**Rhizobium sp. Leaf68 and Sphingomonas sp. Leaf257 from mono-colonised Arabidopsis thaliana leaves, combined after digestion (1 to 183 of 4403)**

Each of two common leaf-colonising bacteria, Rhizobium sp. Leaf68 and Sphingomonas sp. Leaf257, was grown alone on gnotobiotic Arabidopsis thaliana for 11 days and recovered by washing the leaves. Their lysed and digested proteins were pooled into an artificial mixture. This mimics the complexity of co-colonised samples without any interaction between the strains, and so serves as the baseline for judging how each strain responds to the other on the leaf.

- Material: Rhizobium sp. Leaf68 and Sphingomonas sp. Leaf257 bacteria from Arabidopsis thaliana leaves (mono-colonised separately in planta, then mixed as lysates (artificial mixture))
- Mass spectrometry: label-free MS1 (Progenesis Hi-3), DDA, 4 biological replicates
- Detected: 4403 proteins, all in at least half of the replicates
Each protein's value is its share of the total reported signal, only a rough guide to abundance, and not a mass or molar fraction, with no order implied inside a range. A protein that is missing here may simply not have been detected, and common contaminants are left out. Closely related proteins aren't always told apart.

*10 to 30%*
- 1736309.3.peg.552 (Outer membrane protein A precursor)

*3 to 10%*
- 1736309.3.peg.136 (hypothetical protein)

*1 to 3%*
- 1736231.3.peg.2077 (Translation elongation factor Tu) from Rhizobium sp. Leaf68
- 1736309.3.peg.3141 (hypothetical protein) from Sphingomonas sp. Leaf257
- 1736309.3.peg.449 (Translation elongation factor Tu) from Sphingomonas sp. Leaf257

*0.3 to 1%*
- 1736231.3.peg.1003 (Heat shock protein 60 kDa family chaperone GroEL) from Rhizobium sp. Leaf68
- 1736231.3.peg.2923 (T6SS component Hcp) from Rhizobium sp. Leaf68
- 1736231.3.peg.4390 (L-cystine ABC transporter, substrate-binding protein TcyA) from Rhizobium sp. Leaf68
- 1736231.3.peg.4494 (Outer membrane protein) from Rhizobium sp. Leaf68
- 1736309.3.peg.1570 (Threonine dehydrogenase and related Zn-dependent dehydrogenases)
- 1736309.3.peg.1752 (Protein YciE)
- 1736309.3.peg.1753 (Manganese catalase (EC 1.11.1.6))
- 1736309.3.peg.1819 (Ketol-acid reductoisomerase (NADP(+)) (EC 1.1.1.86))
- 1736309.3.peg.1897 (Dihydrolipoamide acetyltransferase component of pyruvate dehydrogenase complex (EC 2.3.1.12))
- 1736309.3.peg.1954 (Transketolase (EC 2.2.1.1))
- 1736309.3.peg.1973 (Intracellular protease)
- 1736309.3.peg.2054 (Glutathione-dependent formaldehyde dehydrogenase)
- 1736309.3.peg.2444 (hypothetical protein)
- 1736309.3.peg.2564 (TonB-dependent receptor)
- 1736309.3.peg.2798 (hypothetical protein)
- 1736309.3.peg.2977 (hypothetical protein)
- 1736309.3.peg.316 (MotA/TolQ/ExbB proton channel family protein)
- 1736309.3.peg.3167 (LSU ribosomal protein L7p/L12p (P1/P2))
- 1736309.3.peg.3265 (Malate dehydrogenase (EC 1.1.1.37))
- 1736309.3.peg.3269 (Dihydrolipoamide succinyltransferase component (E2) of 2-oxoglutarate dehydrogenase complex (EC 2.3.1.61))
- 1736309.3.peg.3613 (hypothetical protein)
- 1736309.3.peg.41 (TonB-dependent receptor)
- 1736309.3.peg.4112 (Glutamine synthetase type I (EC 6.3.1.2))
- 1736309.3.peg.4119 (hypothetical protein)
- 1736309.3.peg.703 (Heat shock protein 10 kDa family chaperone GroES)
- 1736309.3.peg.704 (Heat shock protein 60 kDa family chaperone GroEL)
- 1736309.3.peg.776 (TonB-dependent receptor)

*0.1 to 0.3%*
- 1736231.3.peg.1002 (Heat shock protein 10 kDa family chaperone GroES) from Rhizobium sp. Leaf68
- 1736231.3.peg.1150 (Proline dehydrogenase (EC 1.5.5.2) / Delta-1-pyrroline-5-carboxylate dehydrogenase (EC 1.2.1.88)) from Rhizobium sp. Leaf68
- 1736231.3.peg.1197 (Translation elongation factor G) from Rhizobium sp. Leaf68
- 1736231.3.peg.1210 (LSU ribosomal protein L11p (L12e)) from Rhizobium sp. Leaf68
- 1736231.3.peg.1482 from Rhizobium sp. Leaf68
- 1736231.3.peg.1513 (NADP-dependent glyceraldehyde-3-phosphate dehydrogenase (EC 1.2.1.13) @ NAD-dependent glyceraldehyde-3-phosphate dehydrogenase (EC 1.2.1.12)) from Rhizobium sp. Leaf68
- 1736231.3.peg.155 (hypothetical protein) from Rhizobium sp. Leaf68
- 1736231.3.peg.1685 (L-arabinose ABC transporter, substrate-binding protein AraF) from Rhizobium sp. Leaf68
- 1736231.3.peg.1821 (Aldehyde dehydrogenase (EC 1.2.1.3)) from Rhizobium sp. Leaf68
- 1736231.3.peg.2080 (LSU ribosomal protein L3p (L3e)) from Rhizobium sp. Leaf68
- 1736231.3.peg.2082 (LSU ribosomal protein L23p (L23Ae)) from Rhizobium sp. Leaf68
- 1736231.3.peg.2098 (LSU ribosomal protein L30p (L7e)) from Rhizobium sp. Leaf68
- 1736231.3.peg.2151 (Isocitrate dehydrogenase) from Rhizobium sp. Leaf68
- 1736231.3.peg.2499 (Alkyl hydroperoxide reductase subunit C-like protein) from Rhizobium sp. Leaf68
- 1736231.3.peg.3105 (Fructose ABC transporter, substrate-binding component FrcB) from Rhizobium sp. Leaf68
- 1736231.3.peg.345 (L-amino acid ABC transporter (Glu/Asp/His/...), substrate-binding protein AapJ) from Rhizobium sp. Leaf68
- 1736231.3.peg.3558 (Nitrilotriacetate monooxygenase component A (EC 1.14.13.-)) from Rhizobium sp. Leaf68
- 1736231.3.peg.3679 (ATP synthase beta chain (EC 3.6.3.14)) from Rhizobium sp. Leaf68
- 1736231.3.peg.3681 (ATP synthase alpha chain (EC 3.6.3.14)) from Rhizobium sp. Leaf68
- 1736231.3.peg.3694 (Dihydrolipoamide succinyltransferase component (E2) of 2-oxoglutarate dehydrogenase complex (EC 2.3.1.61)) from Rhizobium sp. Leaf68
- 1736231.3.peg.3697 (Succinyl-CoA ligase) from Rhizobium sp. Leaf68
- 1736231.3.peg.3698 (Malate dehydrogenase (EC 1.1.1.37)) from Rhizobium sp. Leaf68
- 1736231.3.peg.3983 (Alkanesulfonate ABC transporter substrate-binding protein SsuA) from Rhizobium sp. Leaf68
- 1736231.3.peg.4017 (hypothetical protein) from Rhizobium sp. Leaf68
- 1736231.3.peg.4388 (Catalase-peroxidase KatG (EC 1.11.1.21)) from Rhizobium sp. Leaf68
- 1736231.3.peg.4430 (Outer membrane protein) from Rhizobium sp. Leaf68
- 1736231.3.peg.445 (O-acetylhomoserine sulfhydrylase (EC 2.5.1.49) @ O-succinylhomoserine sulfhydrylase (EC 2.5.1.48)) from Rhizobium sp. Leaf68
- 1736231.3.peg.4547 (Phosphate ABC transporter, substrate-binding protein PstS (TC 3.A.1.7.1)) from Rhizobium sp. Leaf68
- 1736231.3.peg.54 (Glutamine synthetase type I (EC 6.3.1.2)) from Rhizobium sp. Leaf68
- 1736231.3.peg.635 (Outer membrane protein) from Rhizobium sp. Leaf68
- 1736231.3.peg.640 (hypothetical protein) from Rhizobium sp. Leaf68
- 1736231.3.peg.78 (Pyruvate dehydrogenase E1 component alpha subunit (EC 1.2.4.1)) from Rhizobium sp. Leaf68
- 1736231.3.peg.785 (Superoxide dismutase) from Rhizobium sp. Leaf68
- 1736231.3.peg.79 (Pyruvate dehydrogenase E1 component beta subunit (EC 1.2.4.1)) from Rhizobium sp. Leaf68
- 1736231.3.peg.80 (Dihydrolipoamide acetyltransferase component of pyruvate dehydrogenase complex (EC 2.3.1.12)) from Rhizobium sp. Leaf68
- 1736231.3.peg.834 (Sulfate and thiosulfate binding protein CysP) from Rhizobium sp. Leaf68
- 1736309.3.peg.1041 (hypothetical protein) from Sphingomonas sp. Leaf257
- 1736309.3.peg.1043 (hypothetical protein) from Sphingomonas sp. Leaf257
- 1736309.3.peg.1263 (Pyruvate dehydrogenase E1 component beta subunit (EC 1.2.4.1)) from Sphingomonas sp. Leaf257
- 1736309.3.peg.1272 (hypothetical protein) from Sphingomonas sp. Leaf257
- 1736309.3.peg.135 (Putative oxidoreductase YncB) from Sphingomonas sp. Leaf257
- 1736309.3.peg.1509 (Succinate dehydrogenase flavoprotein subunit (EC 1.3.5.1)) from Sphingomonas sp. Leaf257
- 1736309.3.peg.1531 (Catalase KatE-intracellular protease (EC 1.11.1.6)) from Sphingomonas sp. Leaf257
- 1736309.3.peg.1543 (hypothetical protein) from Sphingomonas sp. Leaf257
- 1736309.3.peg.1572 (Catalase KatE-intracellular protease (EC 1.11.1.6)) from Sphingomonas sp. Leaf257
- 1736309.3.peg.1642 (Electron transfer flavoprotein, alpha subunit) from Sphingomonas sp. Leaf257
- 1736309.3.peg.1682 (SSU ribosomal protein S16p) from Sphingomonas sp. Leaf257
- 1736309.3.peg.1689 (Superoxide dismutase) from Sphingomonas sp. Leaf257
- 1736309.3.peg.1731 (Deoxyhypusine synthase (EC 2.5.1.46)) from Sphingomonas sp. Leaf257
- 1736309.3.peg.1746 (Long-chain-fatty-acid--CoA ligase (EC 6.2.1.3)) from Sphingomonas sp. Leaf257
- 1736309.3.peg.1751 (Oxidoreductase, short-chain dehydrogenase/reductase family) from Sphingomonas sp. Leaf257
- 1736309.3.peg.1794 (ATP-dependent Clp protease proteolytic subunit ClpP (EC 3.4.21.92)) from Sphingomonas sp. Leaf257
- 1736309.3.peg.1797 (Cell division trigger factor (EC 5.2.1.8)) from Sphingomonas sp. Leaf257
- 1736309.3.peg.1834 (SWIB/MDM2 domain-containing proteins) from Sphingomonas sp. Leaf257
- 1736309.3.peg.1900 (Putative formate dehydrogenase oxidoreductase protein) from Sphingomonas sp. Leaf257
- 1736309.3.peg.1925 (NAD(P)H dehydrogenase (quinone), Type IV (EC 1.6.5.2)) from Sphingomonas sp. Leaf257
- 1736309.3.peg.1952 (6-phosphogluconate dehydrogenase, decarboxylating (EC 1.1.1.44)) from Sphingomonas sp. Leaf257
- 1736309.3.peg.1953 (Transaldolase (EC 2.2.1.2)) from Sphingomonas sp. Leaf257
- 1736309.3.peg.1959 (hypothetical protein) from Sphingomonas sp. Leaf257
- 1736309.3.peg.1965 (Aconitate hydratase (EC 4.2.1.3)) from Sphingomonas sp. Leaf257
- 1736309.3.peg.1978 (hypothetical protein) from Sphingomonas sp. Leaf257
- 1736309.3.peg.2008 (hypothetical protein) from Sphingomonas sp. Leaf257
- 1736309.3.peg.2021 (LSU ribosomal protein L25p) from Sphingomonas sp. Leaf257
- 1736309.3.peg.2028 (Chaperone protein DnaK) from Sphingomonas sp. Leaf257
- 1736309.3.peg.2218 (hypothetical protein) from Sphingomonas sp. Leaf257
- 1736309.3.peg.2360 (Cytosol aminopeptidase PepA (EC 3.4.11.1)) from Sphingomonas sp. Leaf257
- 1736309.3.peg.2425 (Non-heme chloroperoxidase (EC 1.11.1.10)) from Sphingomonas sp. Leaf257
- 1736309.3.peg.2428 (hypothetical protein) from Sphingomonas sp. Leaf257
- 1736309.3.peg.2439 (Cytochrome O ubiquinol oxidase subunit II (EC 1.10.3.-)) from Sphingomonas sp. Leaf257
- 1736309.3.peg.2484 (Alkyl hydroperoxide reductase protein C (EC 1.11.1.15)) from Sphingomonas sp. Leaf257
- 1736309.3.peg.2539 (DNA protection during starvation protein) from Sphingomonas sp. Leaf257
- 1736309.3.peg.2637 (TonB-dependent receptor) from Sphingomonas sp. Leaf257
- 1736309.3.peg.2651 (hypothetical protein) from Sphingomonas sp. Leaf257
- 1736309.3.peg.2760 (TonB-dependent receptor) from Sphingomonas sp. Leaf257
- 1736309.3.peg.3111 (hypothetical protein) from Sphingomonas sp. Leaf257
- 1736309.3.peg.3125 (HtrA protease/chaperone protein) from Sphingomonas sp. Leaf257
- 1736309.3.peg.3145 (hypothetical protein) from Sphingomonas sp. Leaf257
- 1736309.3.peg.315 (Biopolymer transport protein ExbD/TolR) from Sphingomonas sp. Leaf257
- 1736309.3.peg.3160 (DNA-directed RNA polymerase beta subunit (EC 2.7.7.6)) from Sphingomonas sp. Leaf257
- 1736309.3.peg.3161 (DNA-directed RNA polymerase beta' subunit (EC 2.7.7.6)) from Sphingomonas sp. Leaf257
- 1736309.3.peg.3168 (LSU ribosomal protein L10p (P0)) from Sphingomonas sp. Leaf257
- 1736309.3.peg.317 (hypothetical protein) from Sphingomonas sp. Leaf257
- 1736309.3.peg.3198 (hypothetical protein) from Sphingomonas sp. Leaf257
- 1736309.3.peg.3254 (Periplasmic aromatic aldehyde oxidoreductase, molybdenum binding subunit YagR) from Sphingomonas sp. Leaf257
- 1736309.3.peg.3267 (Succinyl-CoA ligase) from Sphingomonas sp. Leaf257
- 1736309.3.peg.3268 (2-oxoglutarate dehydrogenase E1 component (EC 1.2.4.2)) from Sphingomonas sp. Leaf257
- 1736309.3.peg.3270 (Dihydrolipoamide dehydrogenase of 2-oxoglutarate dehydrogenase (EC 1.8.1.4)) from Sphingomonas sp. Leaf257
- 1736309.3.peg.3272 (Pyruvate kinase (EC 2.7.1.40)) from Sphingomonas sp. Leaf257
- 1736309.3.peg.3332 (Alcohol dehydrogenase (EC 1.1.1.1)) from Sphingomonas sp. Leaf257
- 1736309.3.peg.3370 (Stress response diiron-containing protein YciF) from Sphingomonas sp. Leaf257
- 1736309.3.peg.3372 (Threonine dehydrogenase and related Zn-dependent dehydrogenases) from Sphingomonas sp. Leaf257
- 1736309.3.peg.3373 (cyclase/dehydrase) from Sphingomonas sp. Leaf257
- 1736309.3.peg.338 (DNA-directed RNA polymerase alpha subunit (EC 2.7.7.6)) from Sphingomonas sp. Leaf257
- 1736309.3.peg.3443 (Glucose-6-phosphate 1-dehydrogenase (EC 1.1.1.49)) from Sphingomonas sp. Leaf257
- 1736309.3.peg.3452 (Acyl carrier protein) from Sphingomonas sp. Leaf257
- 1736309.3.peg.349 (ATP synthase beta chain (EC 3.6.3.14)) from Sphingomonas sp. Leaf257
- 1736309.3.peg.3516 (2,5-dioxovalerate dehydrogenase (EC 1.2.1.26)) from Sphingomonas sp. Leaf257
- 1736309.3.peg.352 (ATP synthase alpha chain (EC 3.6.3.14)) from Sphingomonas sp. Leaf257
- 1736309.3.peg.3628 (Adenosylhomocysteinase (EC 3.3.1.1)) from Sphingomonas sp. Leaf257
- 1736309.3.peg.3639 (Aspartate-semialdehyde dehydrogenase (EC 1.2.1.11)) from Sphingomonas sp. Leaf257
- 1736309.3.peg.3667 (Citrate synthase (si) (EC 2.3.3.1)) from Sphingomonas sp. Leaf257
- 1736309.3.peg.368 (hypothetical protein) from Sphingomonas sp. Leaf257
- 1736309.3.peg.3704 (NAD-dependent glyceraldehyde-3-phosphate dehydrogenase (EC 1.2.1.12)) from Sphingomonas sp. Leaf257
- 1736309.3.peg.3790 (PDZ domain family protein) from Sphingomonas sp. Leaf257
- 1736309.3.peg.3828 (Alcohol dehydrogenase (EC 1.1.1.1)) from Sphingomonas sp. Leaf257
- 1736309.3.peg.3929 (Ribosome hibernation promoting factor Hpf) from Sphingomonas sp. Leaf257
- 1736309.3.peg.3978 (Succinyl-CoA ligase) from Sphingomonas sp. Leaf257
- 1736309.3.peg.4155 (SSU ribosomal protein S1p) from Sphingomonas sp. Leaf257
- 1736309.3.peg.4199 (hypothetical protein) from Sphingomonas sp. Leaf257
- 1736309.3.peg.4223 (Outer membrane protein H precursor) from Sphingomonas sp. Leaf257
- 1736309.3.peg.4231 (Translation elongation factor Ts) from Sphingomonas sp. Leaf257
- 1736309.3.peg.4235 (Isocitrate dehydrogenase) from Sphingomonas sp. Leaf257
- 1736309.3.peg.430 (SSU ribosomal protein S5p (S2e)) from Sphingomonas sp. Leaf257
- 1736309.3.peg.431 (LSU ribosomal protein L18p (L5e)) from Sphingomonas sp. Leaf257
- 1736309.3.peg.433 (SSU ribosomal protein S8p (S15Ae)) from Sphingomonas sp. Leaf257
- 1736309.3.peg.440 (LSU ribosomal protein L16p (L10e)) from Sphingomonas sp. Leaf257
- 1736309.3.peg.441 (SSU ribosomal protein S3p (S3e)) from Sphingomonas sp. Leaf257
- 1736309.3.peg.444 (LSU ribosomal protein L2p (L8e)) from Sphingomonas sp. Leaf257
- 1736309.3.peg.447 (LSU ribosomal protein L3p (L3e)) from Sphingomonas sp. Leaf257
- 1736309.3.peg.450 (Translation elongation factor G) from Sphingomonas sp. Leaf257
- 1736309.3.peg.451 (SSU ribosomal protein S7p (S5e)) from Sphingomonas sp. Leaf257
- 1736309.3.peg.473 (hypothetical protein) from Sphingomonas sp. Leaf257
- 1736309.3.peg.495 (Adenylosuccinate synthetase (EC 6.3.4.4)) from Sphingomonas sp. Leaf257
- 1736309.3.peg.498 (D-3-phosphoglycerate dehydrogenase (EC 1.1.1.95)) from Sphingomonas sp. Leaf257
- 1736309.3.peg.631 (Pyruvate dehydrogenase (quinone) (EC 1.2.5.1)) from Sphingomonas sp. Leaf257
- 1736309.3.peg.68 (hypothetical protein) from Sphingomonas sp. Leaf257
- 1736309.3.peg.688 (hypothetical protein) from Sphingomonas sp. Leaf257
- 1736309.3.peg.851 (hypothetical protein) from Sphingomonas sp. Leaf257
- 1736309.3.peg.852 (Serine hydroxymethyltransferase (EC 2.1.2.1)) from Sphingomonas sp. Leaf257
- 1736309.3.peg.886 (TonB-dependent receptor) from Sphingomonas sp. Leaf257
- 1736309.3.peg.917 from Sphingomonas sp. Leaf257
- 1736309.3.peg.924 (Transcriptional regulator) from Sphingomonas sp. Leaf257
- 1736309.3.peg.984 (Polyribonucleotide nucleotidyltransferase (EC 2.7.7.8)) from Sphingomonas sp. Leaf257

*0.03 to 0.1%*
- 1736231.3.peg.2172 (Enolase (EC 4.2.1.11)) from Rhizobium sp. Leaf68
- 1736231.3.peg.3220 (Methylmalonate-semialdehyde dehydrogenase (EC 1.2.1.27)) from Rhizobium sp. Leaf68
- 1736231.3.peg.3347 (ABC transporter, substrate-binding protein (cluster 5, nickel/peptides/opines)) from Rhizobium sp. Leaf68
- 1736231.3.peg.858 (Periplasmic thiol:disulfide interchange protein DsbA) from Rhizobium sp. Leaf68
- 1736309.3.peg.1525 (TonB-dependent receptor) from Sphingomonas sp. Leaf257
- 1736309.3.peg.1540 (hypothetical protein) from Sphingomonas sp. Leaf257
- 1736309.3.peg.1810 (ATP-dependent RNA helicase Atu4171) from Sphingomonas sp. Leaf257
- 1736309.3.peg.2797 (DNA polymerase III beta subunit (EC 2.7.7.7)) from Sphingomonas sp. Leaf257
- 1736309.3.peg.2985 (NADH:flavin oxidoreductases, Old Yellow Enzyme family) from Sphingomonas sp. Leaf257
- 1736309.3.peg.3094 (Ribonuclease E (EC 3.1.26.12)) from Sphingomonas sp. Leaf257
- 1736309.3.peg.314 (Biopolymer transport protein ExbD/TolR) from Sphingomonas sp. Leaf257
- 1736309.3.peg.3192 (Acetyl-CoA acetyltransferase (EC 2.3.1.9)) from Sphingomonas sp. Leaf257
- 1736309.3.peg.3240 (hypothetical protein) from Sphingomonas sp. Leaf257
- 1736309.3.peg.3371 (Short-chain dehydrogenase/reductase SDR?) from Sphingomonas sp. Leaf257
- 1736309.3.peg.3621 (Thioredoxin) from Sphingomonas sp. Leaf257
- 1736309.3.peg.3873 (DNA protection during starvation protein) from Sphingomonas sp. Leaf257
- 1736309.3.peg.429 (LSU ribosomal protein L30p (L7e)) from Sphingomonas sp. Leaf257
- 1736309.3.peg.768 (Membrane protein) from Sphingomonas sp. Leaf257

Sphingomonas outer membrane protein A dominates the top, and Sphingomonas stress proteins such as manganese catalase also rank high. Several TonB-dependent receptors from Sphingomonas also rank highly. Among Rhizobium proteins, elongation factor Tu, an L-cystine transporter binding protein, T6SS Hcp and O-acetylhomoserine sulfhydrylase stand out, but how much each species contributes reflects the mixing ratio of the two digests.